Uevld Ubiquitin-conjugating enzyme E2 variant 3, Mus musculus

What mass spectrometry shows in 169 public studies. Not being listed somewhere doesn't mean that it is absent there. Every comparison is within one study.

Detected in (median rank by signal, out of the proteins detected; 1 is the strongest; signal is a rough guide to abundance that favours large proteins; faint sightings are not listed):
blood myeloid cells: no. 760 of 6000 (1 study)
spinal cord macrophages: no. 990 of 8400 (1 study)
nucleus pulposus: no. 1200 of 4300 (1 study)
lung fibroblasts: no. 2300 of 7100 (1 study)
primary neurons: no. 2600 of 9200 (1 study)
paw skin: no. 2400 of 6900 (2 studies, 1900 to 2800)
mini-oocytes: no. 2400 of 6000 (1 study)
N9 microglia: no. 2700 of 6300 (1 study)
granulosa cells: no. 2000 of 3200 (1 study)
AML12 cells: no. 2700 of 5800 (2 studies, 2400 to 3000)
C2C12 cells: no. 2800 of 6100 (2 studies, 2200 to 3300)
thoracic aorta: no. 3200 of 7900 (1 study)
quadriceps muscle: no. 2300 of 4000 (1 study)
podocytes: no. 3300 of 7400 (1 study)
iKras PDAC cells: no. 2700 of 5100 (1 study)
subcutaneous adipose tissue: no. 3700 of 8700 (1 study)
bone marrow-derived macrophages: no. 3300 of 7100 (4 studies, 2700 to 4100)
pancreatic cancer organoids: no. 2800 of 5100 (1 study)
ML-1 cells: no. 3400 of 7000 (1 study)
NSC-34 cells: no. 3300 of 6300 (1 study)
microglia: no. 3800 of 8500 (2 studies, 1200 to 6400)
dorsal root ganglion: no. 3900 of 8800 (2 studies, 3400 to 4300)
muscle stem cells: no. 3500 of 6900 (1 study)
E0771 cells: no. 3300 of 6000 (1 study)
visceral adipose tissue: no. 4000 of 8700 (1 study)
head: no. 3300 of 5800 (1 study)
anterior presomitic mesoderm: no. 3700 of 7500 (1 study)
preosteoclasts: no. 3200 of 5600 (1 study)
somites: no. 3800 of 7500 (1 study)
gonadal white adipocytes: no. 3800 of 7600 (1 study)
heart: no. 3500 of 6500 (2 studies, 3300 to 3700)
embryonic stem cells: no. 3700 of 7000 (2 studies, 3400 to 3900)
brown adipose tissue: no. 3400 of 6100 (3 studies, 3200 to 4300)
intestine: no. 3900 of 7800 (2 studies, 3400 to 4400)
NIH-3T3 cells: no. 3600 of 6800 (3 studies, 2800 to 4000)
glomeruli: no. 4300 of 9700 (1 study)
cortical astrocytes: no. 3600 of 6500 (1 study)
lung adenocarcinoma cells: no. 3300 of 5500 (1 study)
sciatic nerve: no. 3700 of 7000 (3 studies, 3400 to 3800)
blastocyst: no. 2900 of 4200 (1 study)
stomach: no. 3900 of 7700 (3 studies, 2500 to 4100)
spermatocytes: no. 3700 of 7000 (1 study)
adipose tissue: no. 3600 of 6500 (1 study)
spinal cord stem cell cultures: no. 3900 of 7700 (1 study)
tenocytes: no. 3500 of 6200 (1 study)
posterior presomitic mesoderm: no. 3900 of 7400 (1 study)
colon: no. 4400 of 9400 (2 studies, 4100 to 4700)
pancreatic cancer cells: no. 3800 of 7100 (1 study)
thalamus: no. 4300 of 8800 (1 study)
embryonic fibroblasts: no. 3800 of 6900 (12 studies, middle half 3100 to 4100)
hepatoma cells: no. 4200 of 8600 (1 study)
testis: no. 4300 of 8400 (3 studies, 3600 to 4300)
hippocampal neurons: no. 4000 of 7300 (2 studies, 3400 to 4600)
lung: no. 4200 of 8200 (6 studies, 2900 to 5400)
B cells: no. 4000 of 7500 (1 study)
LLC cells: no. 3500 of 5500 (1 study)
Th2 cells: no. 4000 of 7200 (1 study)
colon epithelial cells: no. 3700 of 6200 (2 studies, 2400 to 4900)
fibroblasts: no. 4200 of 7900 (1 study)
IMG microglial cells: no. 4100 of 7700 (2 studies, 3900 to 4300)
Paneth cells (Mus musculus with Salmonella enterica): no. 3200 of 4600 (1 study)
cortical neurons: no. 4200 of 7700 (2 studies, 4100 to 4300)
skeletal muscle: no. 4100 of 7500 (2 studies, 3700 to 4600)
MEF cells: no. 3400 of 5100 (1 study)
hypothalamus: no. 3800 of 6300 (3 studies, 3400 to 4000)
kidney: no. 4100 of 7400 (7 studies, 2500 to 5900)
prefrontal cortex: no. 3800 of 6200 (1 study)
brain: no. 4200 of 7400 (13 studies, middle half 3500 to 4700)
liver: no. 3900 of 6400 (22 studies, middle half 3300 to 4300)
embryo: no. 3700 of 5700 (1 study)
cortex: no. 4000 of 6700 (1 study)
epididymal white adipose tissue: no. 4100 of 6700 (2 studies, 3700 to 4500)
kidney tubules: no. 3900 of 6100 (2 studies, 3800 to 4000)
intestinal epithelial cells: no. 4200 of 7300 (1 study)
cerebellum: no. 3900 of 6000 (1 study)
cerebral cortex: no. 4100 of 6800 (3 studies, 4000 to 4200)
MH22a cells: no. 4000 of 6300 (1 study)
cultured microglia: no. 4300 of 7000 (1 study)
blood progenitor cells: no. 4600 of 8300 (1 study)
small intestine: no. 4200 of 6900 (1 study)
cardiac outflow tract: no. 4100 of 6200 (1 study)
CD8+ T cells: no. 4500 of 7700 (4 studies, 3300 to 5200)
ovary: no. 4600 of 7900 (1 study)
spermatogonia: no. 4400 of 7300 (1 study)
gonadal adipose tissue: no. 4200 of 6400 (1 study)
striatum: no. 4800 of 8300 (2 studies, 4300 to 5200)
bone marrow inflammatory monocytes: no. 4300 of 6700 (1 study)
large intestine: no. 4500 of 7300 (1 study)
subcutaneous white adipose tissue: no. 4200 of 6100 (3 studies, 3900 to 5200)
T cells: no. 4600 of 7400 (1 study)
splenic red pulp macrophages: no. 4300 of 6400 (1 study)
peritoneal macrophages: no. 4500 of 6800 (1 study)
hippocampus: no. 4500 of 6800 (3 studies, 4100 to 4900)
Hepa 1-6 cells: no. 4900 of 7800 (1 study)
cytotoxic T cells: no. 4600 of 6800 (2 studies)
BV-2 cells: no. 5000 of 8100 (1 study)
spleen: no. 5100 of 8100 (3 studies, 2600 to 5200)
kidney glomerulus: no. 5300 of 8800 (1 study)
hematopoietic progenitor cells: no. 4600 of 6600 (1 study)
round spermatids: no. 4800 of 7000 (1 study)
B16-F10 cells: no. 4900 of 7400 (1 study)
embryo head: no. 5000 of 7400 (1 study)
MIN6 cells: no. 5300 of 8300 (1 study)
retina: no. 5200 of 7700 (1 study)

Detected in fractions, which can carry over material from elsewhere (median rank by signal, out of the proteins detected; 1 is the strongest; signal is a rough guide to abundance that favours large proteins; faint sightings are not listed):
brain microvessels, microvascular fragments: no. 1500 of 9100 (1 study)
dermal microvascular endothelial cells, extracellular vesicles: no. 990 of 3300 (1 study)

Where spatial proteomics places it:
cytoplasm: liver

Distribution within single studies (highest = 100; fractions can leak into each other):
paw skin 100, sciatic nerve 37, dorsal spinal cord 35, dorsal root ganglion 30
fractions of neural stem cells: cytosol 100, whole 97, nucleus 23
fractions of 4T1 cells: small extracellular vesicles 100, large extracellular vesicles 25, blebbisomes 14, motile vesicles 12, down to 2800 g pellet 8

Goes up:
blastocysts from C57BL/6J female x PWK/PhJ male mice, cultured in vitro from 8-cell embryos vs full-grown oocytes of C57BL/6J female mice | blastocyst vs full-grown oocyte | quantified only in Blastocyst (n=2)
CD8+ T cells from wild-type mice | CD3/CD28 stimulation for 48 h vs not stimulated, Foxk1 knockout | 2× (n=4)
mini-gut organoids grown from mouse Lgr5+ intestinal stem cells in Matrigel | differentiated enterocyte-like state (Wnt inhibition with IWP-2) vs crypt-like state (Wnt stimulation with CHIR99021) | 1.6× (n=3)
mini-gut organoids grown in Matrigel from mouse Lgr5+ intestinal stem cells | differentiated (Wnt inhibition, IWP-2) vs crypt-like (Wnt stimulation, CHIR99021) | 1.6× (n=3)
liver of male C57BL/6 mice | CCl4 vs olive oil control | 1.3× (n=3)
mouse MH22a hepatoma cells | tirapazamine-resistant subline (kept in 5 µM tirapazamine) vs parental line | 1.5× (n=3)
oocyte-like cells (mini-oocytes) induced in culture from mouse embryonic stem cells vs fully grown oocytes collected from ovaries of mice | 4F mini-oocytes (day 21) vs in vivo fully grown oocytes | 3.4× (n=3)
oocyte-like cells (mini-oocytes) induced in culture from mouse embryonic stem cells vs fully grown oocytes collected from ovaries of mice | 8F mini-oocytes (day 21) vs in vivo fully grown oocytes | 3.4× (n=3)

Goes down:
single pre-implantation mouse embryos | FOXO inhibitor vs none, both with L-carnitine under mTOR inhibitor for 5 days | quantified only in 5 d mTORi + carnitine (n=5)
primary CD4+ T cells from mice transduced with a Foxk1 vector vs primary CD4+ T cells from mice transduced with an empty vector | FOXK1 overexpression vs empty vector, both activated with CD3/CD28 for 48 h | 1.9× (n=4)
EpCAM+ colonic epithelial cells sorted from distal colon of C57BL/6 mice | wild-type C. rodentium-attached cells (6 dpi) vs uninfected | 1.4× (n=3)
EpCAM+ colonic epithelial cells sorted from distal colon of C57BL/6 mice | CRM12 C. rodentium-attached cells (6 dpi) vs uninfected | 1.5× (n=3)
mouse embryonic fibroblasts and early iPSC colonies during reprogramming with Yamanaka factors | CYLD-deficient vs wild-type, day 4 of reprogramming | 1.5× (n=3)
liver of male C57BL/6 mice | NPLC0393 vs no NPLC0393, both with CCl4 | 1.3× (n=3)
oocytes isolated from mouse ovaries | postnatal day 15 vs day 10 | 3.3× (n=6)
mouse RAW264.7 macrophage cell line | IFN-γ and LPS (24 h) vs untreated | quantified only in M0 untreated (n=3, technical repeats)

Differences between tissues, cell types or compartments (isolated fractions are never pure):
extracellular vesicles from mouse 4T1 breast cancer cells | MoVes vs small EVs | 7.5× lower (n=3)
extracellular vesicles from mouse 4T1 breast cancer cells | MoVes vs large EVs | 2.4× lower (n=3)
mouse neural stem cells | nucleus vs whole cell input | 4.2× lower (n=4)
mouse neural stem cells | nucleus vs cytosol | 4.4× lower (n=4)
Mus musculus T-cell blasts | TIS vs parental cell lysate | quantified only in CD4 TIS (n=3)
Mus musculus T-cell blasts | exosomes vs parental cell lysate | quantified only in CD4 exosomes (n=3)